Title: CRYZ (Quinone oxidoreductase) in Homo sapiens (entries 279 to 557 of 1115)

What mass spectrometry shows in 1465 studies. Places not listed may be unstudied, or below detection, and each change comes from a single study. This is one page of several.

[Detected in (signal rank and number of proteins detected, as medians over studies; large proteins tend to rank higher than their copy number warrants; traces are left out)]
- leukemic stem/progenitor cells: no. 980 of 7800 (1 study)
- HSMM-C3 cells: no. 720 of 4100 (1 study)
- enteroids: no. 890 of 6300 (1 study)
- HT-29 cells: no. 950 of 7100 (6 studies, 600 to 1800)
- ocular surface: no. 450 of 1600 (1 study)
- pancreatic stroma: no. 500 of 2000 (1 study)
- parietal cortex: no. 680 of 3700 (1 study)
- perirhinal cortex: no. 790 of 4900 (1 study)
- ileum: no. 670 of 3500 (1 study)
- small airway: no. 580 of 2600 (1 study)
- pancreatic stellate cells: no. 580 of 2600 (2 studies, 530 to 630)
- tumor: no. 900 of 6200 (1 study)
- melanoma: no. 980 of 7300 (3 studies, 440 to 2200)
- peripheral blood mononuclear cells: no. 880 of 5900 (5 studies, 260 to 1400)
- SW620 cells: no. 810 of 5000 (6 studies, 580 to 1500)
- Flp-In T-REx 293 cells: no. 1000 of 8300 (1 study)
- rectal cancer: no. 730 of 4000 (1 study)
- synovial fibroblasts: no. 890 of 6000 (1 study)
- Panc 10.05 cells: no. 850 of 5500 (1 study)
- lung alveoli: no. 480 of 1700 (1 study)
- thyroid: no. 510 of 1900 (3 studies, 440 to 580)
- uterine fluid: no. 570 of 2400 (1 study)
- SK-N-SH cells (Homo sapiens with West Nile virus): no. 660 of 3200 (1 study)
- LNCaP AI cells: no. 950 of 6700 (1 study)
- DKFZ-BT66 cells: no. 880 of 5700 (1 study)
- breast: no. 590 of 2600 (5 studies, 380 to 810)
- SK-N-SH cells (Homo sapiens with Japanese encephalitis virus): no. 660 of 3200 (1 study)
- pancreatic cancer cells: no. 920 of 6300 (3 studies, 690 to 2100)
- adipocytes: no. 710 of 3700 (2 studies, 670 to 750)
- U251 cells: no. 860 of 5400 (3 studies, 720 to 1500)
- tear fluid: no. 610 of 2700 (6 studies, 230 to 750)
- SD-1 cells: no. 880 of 5700 (1 study)
- CD4+CCR6+ T cells: no. 830 of 5000 (1 study)
- LN-229 cells: no. 630 of 2900 (1 study)
- HMy2.C1R cells: no. 1000 of 7700 (1 study)
- OVCAR-3 cells: no. 1000 of 7300 (3 studies, 760 to 1100)
- decidua: no. 520 of 1900 (1 study)
- AML blasts: no. 900 of 5800 (2 studies, 460 to 1300)
- MIA PaCa-2 cells: no. 850 of 5200 (12 studies, middle half 750 to 970)
- olfactory neuroepithelial cells: no. 640 of 2900 (1 study)
- A549-ACE2 cells: no. 900 of 5700 (3 studies, 500 to 1000)
- SUIT-2 cells: no. 570 of 2300 (2 studies, 540 to 610)
- HFF-1 cells (Homo sapiens with Human betaherpesvirus 5): no. 850 of 5100 (1 study)
- head and neck squamous cell carcinoma tumor: no. 1100 of 9200 (1 study)
- skeletal muscle fibers: no. 590 of 2400 (5 studies, 250 to 830)
- BT12 cells: no. 580 of 2400 (1 study)
- motor cortex: no. 660 of 3000 (1 study)
- pancreatic cancer cell lines: no. 710 of 3500 (1 study)
- HEK293T cells (Homo sapiens with Severe acute respiratory syndrome coronavirus 2): no. 870 of 5200 (1 study)
- pancreatic β-like cell spheroids: no. 590 of 2400 (1 study)
- myospheres: no. 600 of 2500 (1 study)
- PL45 cells: no. 600 of 2500 (1 study)
- induced pluripotent stem cells: no. 1000 of 7200 (19 studies, middle half 630 to 1300)
- HMEC-1 cells: no. 700 of 3300 (1 study)
- B cells: no. 650 of 2900 (3 studies, 410 to 1000)
- oral squamous cell carcinoma: no. 820 of 4600 (1 study)
- skeletal muscle: no. 560 of 2100 (17 studies, middle half 420 to 740)
- RS4;11 cells: no. 930 of 5800 (1 study)
- blood outgrowth endothelial cells: no. 1100 of 8300 (1 study)
- RERF-LC-KJ cells: no. 700 of 3300 (1 study)
- SK-BR-3 cells: no. 920 of 5600 (3 studies, 680 to 2600)
- H441 cells: no. 1100 of 7600 (3 studies, 460 to 1200)
- colorectal tumor: no. 790 of 4000 (5 studies, 610 to 1200)
- regulatory T cells: no. 690 of 3100 (1 study)
- conventional CD4+ T cells: no. 680 of 3000 (1 study)
- high-grade glioma: no. 740 of 3500 (2 studies, 600 to 870)
- Jurkat cells: no. 940 of 5600 (19 studies, middle half 820 to 1300)
- A549-ACE2 cells (Homo sapiens with Severe acute respiratory syndrome coronavirus 2): no. 950 of 5700 (3 studies, 470 to 1000)
- induced regulatory T cells: no. 740 of 3500 (1 study)
- CD4+ T cells: no. 1100 of 7700 (3 studies, 480 to 2200)
- SK-MEL-28 cells: no. 1100 of 7000 (2 studies, 840 to 1300)
- intestinal organoid monolayers (Homo sapiens with microbial community): no. 1000 of 6300 (1 study)
- Caco-2 cells: no. 890 of 4900 (6 studies, 330 to 1500)
- breast tumor: no. 770 of 3700 (8 studies, middle half 680 to 850)
- kidney endothelial cells: no. 1200 of 8500 (1 study)
- cerebral organoids: no. 940 of 5400 (7 studies, 240 to 1300)
- lymphoblastoid cells: no. 770 of 3600 (2 studies, 680 to 860)
- iPSC-derived myoblasts: no. 970 of 5700 (1 study)
- brain endothelial cells: no. 1200 of 8500 (1 study)
- H460 cells: no. 1000 of 6500 (1 study)
- tear fluid and conjunctival cells: no. 430 of 1100 (1 study)
- diffuse intrinsic pontine glioma cells: no. 810 of 3800 (1 study)
- dermal fibroblasts: no. 960 of 5300 (10 studies, middle half 810 to 1200)
- epidermal keratinocytes: no. 720 of 2900 (3 studies, 410 to 950)
- HFF-1 cells: no. 910 of 4700 (4 studies, 810 to 1000)
- SK-OV-3 cells: no. 920 of 4800 (3 studies, 880 to 1500)
- HMC3 cells: no. 1200 of 8100 (2 studies, 360 to 2000)
- KURAMOCHI cells: no. 950 of 5100 (1 study)
- NCI-H838 cells: no. 750 of 3100 (1 study)
- HEK293A cells: no. 890 of 4400 (1 study)
- carotid atherosclerotic plaque: no. 740 of 3000 (2 studies, 380 to 1100)
- olfactory mucosa: no. 780 of 3300 (1 study)
- Caco-2 cells (Homo sapiens with Severe acute respiratory syndrome coronavirus 2): no. 960 of 5100 (4 studies, 640 to 1600)
- Ishikawa cells: no. 990 of 5400 (2 studies, 980 to 1000)
- organotypic epidermis: no. 1100 of 6700 (1 study)
- A1847 cells: no. 900 of 4400 (1 study)
- mature monocyte-derived dendritic cells (Homo sapiens with human herpesvirus 1): no. 840 of 3800 (1 study)
- lung airway cells: no. 530 of 1500 (1 study)
- dermal microvascular endothelial cells: no. 1100 of 6700 (2 studies, 880 to 1400)
- lung endothelial cells: no. 1300 of 8500 (1 study)
- liver endothelial cells: no. 1300 of 8400 (1 study)
- terminal ileum: no. 540 of 1500 (1 study)
- KG-1 cells: no. 1100 of 6000 (1 study)
- AML cells: no. 1100 of 5800 (4 studies, 870 to 1600)
- bronchoalveolar lavage fluid: no. 620 of 2000 (3 studies, 500 to 1500)
- PC-3 and PC-3M cells: no. 710 of 2600 (1 study)
- coronary artery smooth muscle cells: no. 840 of 3600 (2 studies, 440 to 1200)
- colorectal adenoma: no. 1000 of 5200 (2 studies, 620 to 1400)
- honeycomb cyst airway: no. 840 of 3500 (1 study)
- SK-N-SH cells (Homo sapiens with Severe acute respiratory syndrome coronavirus 2): no. 960 of 4600 (1 study)
- trigeminal ganglion: no. 670 of 2300 (1 study)
- teratoma: no. 820 of 3400 (1 study)
- GP2d cells: no. 1100 of 6200 (1 study)
- glioblastoma primary cells: no. 790 of 3200 (1 study)
- hippocampal graft (Homo sapiens with Mus musculus): no. 1200 of 7600 (1 study)
- amniotic fluid cells: no. 660 of 2200 (2 studies, 420 to 910)
- maternal-fetal contact region: no. 490 of 1200 (1 study)
- HK-2 cells: no. 960 of 4600 (2 studies, 280 to 1600)
- UPMM2 cells: no. 780 of 3000 (1 study)
- glioblastoma tumor: no. 800 of 3100 (1 study)
- nucleus pulposus: no. 410 of 830 (1 study)
- type 2 skeletal muscle fibers: no. 620 of 1900 (1 study)
- Huh7 cells (Homo sapiens with Zika virus): no. 610 of 1800 (1 study)
- semen: no. 610 of 1800 (1 study)
- AC16 cells (Homo sapiens with Severe acute respiratory syndrome coronavirus 2): no. 950 of 4400 (1 study)
- glioblastoma: no. 840 of 3400 (8 studies, middle half 680 to 1100)
- retina: no. 920 of 4100 (2 studies, 730 to 1100)
- skin fibroblasts: no. 910 of 3900 (8 studies, middle half 770 to 1100)
- SW480 cells: no. 1200 of 6500 (9 studies, middle half 1100 to 1700)
- embryonic stem cells: no. 1200 of 7200 (5 studies, 990 to 2300)
- colon mucosa: no. 890 of 3700 (4 studies, 650 to 970)
- SK-MEL-147 cells: no. 1300 of 8000 (1 study)
- UPMD2 cells: no. 820 of 3200 (1 study)
- HFF-1 cells (Homo sapiens with Monkeypox virus): no. 810 of 3000 (1 study)
- vestibular schwannoma: no. 340 of 530 (1 study)
- cortical organoids: no. 1000 of 4900 (4 studies, 980 to 1800)
- cerebellum: no. 900 of 3700 (5 studies, 800 to 1200)
- Panc-1 cells: no. 1100 of 5600 (8 studies, middle half 1000 to 1200)
- astrocytes (Homo sapiens with Severe acute respiratory syndrome coronavirus 2): no. 1100 of 5600 (1 study)
- HaCaT cells: no. 930 of 3900 (7 studies, 860 to 1300)
- skin: no. 870 of 3400 (10 studies, middle half 720 to 980)
- ovary: no. 900 of 3600 (2 studies, 790 to 1000)
- HPAF-II cells: no. 780 of 2700 (3 studies, 560 to 870)
- Purkinje cells: no. 870 of 3400 (1 study)
- KCNR cells: no. 1400 of 8700 (1 study)
- mature monocyte-derived dendritic cells (Homo sapiens with human herpesvirus 2): no. 930 of 3800 (1 study)
- SW48 cells: no. 870 of 3400 (1 study)
- temporal cortex: no. 1000 of 4800 (2 studies, 950 to 1100)
- SKM-1 cells: no. 1200 of 6000 (1 study)
- SH-SY5Y cells: no. 1300 of 7100 (16 studies, middle half 990 to 1400)
- meibomian gland carcinoma cells: no. 930 of 3800 (1 study)
- iPSC-derived cardioids: no. 1000 of 4600 (1 study)
- KG-1a cells: no. 1200 of 6000 (1 study)
- hepatic stellate cells: no. 1200 of 6400 (1 study)
- MEL202 R625G-DEG cells: no. 1400 of 7900 (1 study)
- PNT1A cells: no. 1100 of 5300 (1 study)
- SIG-M5 cells: no. 1200 of 5800 (1 study)
- Hep3B2.1-7 cells: no. 1200 of 6600 (1 study)
- ventricular zone: no. 780 of 2600 (1 study)
- jejunal enteroids: no. 1300 of 6700 (1 study)
- prefrontal cortex: no. 620 of 1600 (3 studies, 490 to 1500)
- iPSC-derived cardiomyocyte differentiation culture: no. 1000 of 4400 (1 study)
- astrocytes: no. 980 of 4000 (3 studies, 660 to 1200)
- mammary epithelial and breast cancer cell lines: no. 1000 of 4300 (1 study)
- U2OS cells: no. 1100 of 4800 (20 studies, middle half 930 to 1300)
- acute myeloid leukemia cells: no. 1000 of 4300 (1 study)
- Ewing sarcoma xenograft tumors (Homo sapiens with Mus musculus): no. 1200 of 5600 (1 study)
- RPE1 cells: no. 860 of 3000 (5 studies, 620 to 1500)
- epithelium overlying fibroblastic foci: no. 780 of 2500 (1 study)
- skull bone marrow: no. 1000 of 4300 (1 study)
- esophagus: no. 910 of 3400 (5 studies, 290 to 1200)
- iPSC-derived podocytes: no. 910 of 3400 (1 study)
- monocyte-derived mature dendritic cells (Homo sapiens with Human alphaherpesvirus 1): no. 970 of 3900 (1 study)
- Huh7 cells (Homo sapiens with Poliovirus): no. 660 of 1800 (1 study)
- skeletal muscle organoids: no. 470 of 920 (1 study)
- iPSC-derived cardiomyocytes: no. 1100 of 4600 (8 studies, middle half 800 to 1100)
- HPNE cells: no. 1100 of 4900 (1 study)
- Mast97 cells: no. 1500 of 8700 (1 study)
- NCI-H1568 cells: no. 1300 of 7200 (1 study)
- UPMM3 cells: no. 890 of 3200 (1 study)
- bone marrow mesenchymal stromal cells: no. 1100 of 4800 (2 studies, 870 to 1300)
- cerebellar cortex: no. 610 of 1500 (1 study)
- peripheral blood leukemia cells: no. 1200 of 5600 (3 studies, 1100 to 1600)
- GSC456 glioblastoma stem cells: no. 1300 of 7000 (1 study)
- HCC38 cells: no. 490 of 960 (1 study)
- prostate cancer organoids: no. 1300 of 7100 (1 study)
- EGI-1 cells: no. 1200 of 5800 (1 study)
- hTERT RPE-1 cells: no. 1300 of 7100 (3 studies, 960 to 1500)
- monocyte-derived dendritic cells: no. 730 of 2100 (1 study)
- liver sinusoidal endothelial cells: no. 1300 of 6800 (1 study)
- induced neurons: no. 1200 of 5900 (5 studies, 840 to 1800)
- bone marrow stromal cells: no. 840 of 2800 (2 studies, 610 to 1100)
- granulosa cells: no. 1000 of 4000 (4 studies, 870 to 1400)
- subcutaneous adipose tissue: no. 880 of 3100 (4 studies, 580 to 1500)
- differentiated neurons: no. 900 of 3200 (1 study)
- HFFF-TERT fibroblasts (Homo sapiens with Human betaherpesvirus 5): no. 1300 of 7000 (2 studies, 1200 to 1500)
- SK-MEL-239 cells: no. 1100 of 4700 (1 study)
- H4 neuroglioma cells: no. 940 of 3500 (1 study)
- mature monocyte-derived dendritic cells: no. 980 of 3800 (1 study)
- Burkitt lymphoma tumor: no. 1100 of 4900 (1 study)
- coronary artery endothelial cells: no. 1100 of 4700 (3 studies, 1000 to 2100)
- OVCAR-8 cells: no. 1200 of 6000 (3 studies, 1100 to 2400)
- type 1 skeletal muscle fibers: no. 690 of 1900 (1 study)
- ES-2 cells: no. 1100 of 4800 (1 study)
- HL-60 cells: no. 1100 of 4800 (4 studies, 730 to 3000)
- fibroblasts (Homo sapiens with human cytomegalovirus): no. 1300 of 6600 (1 study)
- pluripotent stem cells: no. 1200 of 5600 (1 study)
- MAST109 cells: no. 1500 of 8700 (1 study)
- HCT116 cells: no. 1200 of 5300 (33 studies, middle half 1100 to 1700)
- SCC13 cells: no. 1100 of 4400 (1 study)
- EBC-1 cells: no. 1400 of 7100 (1 study)
- HaCaT cells (Homo sapiens with Human alphaherpesvirus 1): no. 1200 of 5800 (1 study)
- QBI-293 cells: no. 1400 of 7000 (1 study)
- astrocytes (Homo sapiens with Human immunodeficiency virus 1 with Severe acute respiratory syndrome coronavirus 2): no. 1200 of 5600 (1 study)
- mature scar: no. 610 of 1400 (1 study)
- CD4+ CAR-T cells: no. 1200 of 5100 (1 study)
- upper respiratory tract swabs (Homo sapiens with Severe acute respiratory syndrome coronavirus 2): no. 570 of 1200 (1 study)
- MDA-MB-231-LM2 cells: no. 1200 of 5600 (1 study)
- pelvis bone marrow: no. 1200 of 5500 (1 study)
- bronchial epithelial cells: no. 1000 of 3700 (3 studies, 720 to 1000)
- NBL-S cells: no. 1000 of 3900 (1 study)
- pluripotent stem cell-derived neurons: no. 1100 of 4100 (1 study)
- SK-HEP-1 cells: no. 1000 of 3600 (1 study)
- MD55A3 cells: no. 1500 of 7700 (1 study)
- PANC-1 and stellate cell co-culture: no. 780 of 2200 (1 study)
- SKOV3-IP1 cells: no. 1300 of 6300 (1 study)
- brown adipocytes: no. 920 of 3100 (1 study)
- SEM cells: no. 1500 of 8100 (1 study)
- BEAS-2B cells: no. 1200 of 5100 (2 studies, 1100 to 1300)
- monocyte-derived mature dendritic cells (Homo sapiens with Human alphaherpesvirus 2): no. 1000 of 3900 (1 study)
- T cells: no. 1000 of 3700 (7 studies, 560 to 1700)
- HFFF2 cells (Homo sapiens with Human betaherpesvirus 5): no. 1400 of 6800 (1 study)
- monocyte-derived macrophages: no. 1200 of 5000 (8 studies, middle half 1200 to 1800)
- umbilical cord blood: no. 790 of 2200 (1 study)
- amygdala: no. 700 of 1700 (1 study)
- WI-38 cells: no. 850 of 2500 (1 study)
- PL-21 cells: no. 1300 of 5700 (1 study)
- lentoid bodies: no. 1600 of 8700 (1 study)
- colon cancer cells: no. 1300 of 6100 (1 study)
- neural progenitor cells: no. 1500 of 7300 (3 studies, 1300 to 1700)
- 92-1 cells: no. 920 of 2900 (1 study)
- COR-L24 cells: no. 1600 of 8500 (1 study)
- HEK293 Flp-In cells: no. 1600 of 8400 (1 study)
- iPSC-derived endothelial cells: no. 1400 of 6700 (1 study)
- IGROV1 cells: no. 1200 of 5200 (1 study)
- iPSC-derived cortical neurons: no. 1300 of 5500 (2 studies, 860 to 1700)
- Capan-2 cells: no. 840 of 2400 (3 studies, 780 to 1000)
- 1BR3-hTERT cells: no. 1500 of 7400 (1 study)
- JeKo-1 cells: no. 1300 of 5500 (1 study)
- ME-1 cells: no. 1300 of 5800 (1 study)
- BT-474 cells: no. 1300 of 5800 (4 studies, 1200 to 1500)
- Hs 578T cells: no. 1300 of 5600 (2 studies)
- HUVEC: no. 1400 of 6300 (6 studies, 1000 to 2000)
- mammary xenograft tumor (Homo sapiens with Mus musculus): no. 1600 of 8100 (1 study)
- 22Rv1 cells: no. 1200 of 5100 (9 studies, middle half 1000 to 2600)
- SUM159PT cells: no. 1300 of 5600 (5 studies, 1100 to 2500)
- ECRF24 cells: no. 1000 of 3300 (1 study)
- skeletal muscle myotubes: no. 1000 of 3400 (2 studies, 720 to 1300)
- NB4 cells: no. 1200 of 4900 (2 studies, 1200 to 1300)
- HEK293 cells: no. 1300 of 5700 (50 studies, middle half 1000 to 1600)
- endothelial colony forming cells: no. 1600 of 8300 (1 study)
- MCF7 and T47D cells: no. 1500 of 7400 (1 study)
- cytotrophoblast progenitor cells: no. 950 of 2900 (1 study)
- skull: no. 1100 of 4200 (2 studies, 700 to 1600)
- prostate cancer cells: no. 1200 of 4500 (4 studies, 810 to 2000)
- fibroblasts: no. 1500 of 6800 (5 studies, 800 to 2000)
- SF188 cells: no. 930 of 2800 (1 study)
- HEL92.1.7 cells: no. 1400 of 5800 (1 study)
- pelvis: no. 1300 of 5400 (1 study)
- BJ-5ta cells: no. 1400 of 6400 (1 study)
- cancer-associated fibroblasts: no. 1500 of 6700 (2 studies, 1100 to 1800)
- NT2-D1 cells: no. 1200 of 4800 (1 study)
- SK-N-BE(2) cells (Homo sapiens with Human alphaherpesvirus 3): no. 1300 of 5600 (1 study)
- imBMEP-A cells: no. 1100 of 3500 (1 study)
- colon organoids: no. 1000 of 3300 (3 studies, 810 to 1100)
- Ramos cells: no. 1200 of 4500 (5 studies, 830 to 1500)
- gingiva: no. 690 of 1400 (1 study)
- myoblasts (Homo sapiens with Zika virus): no. 1000 of 3300 (1 study)
- SU.86.86 cells: no. 1600 of 7900 (1 study)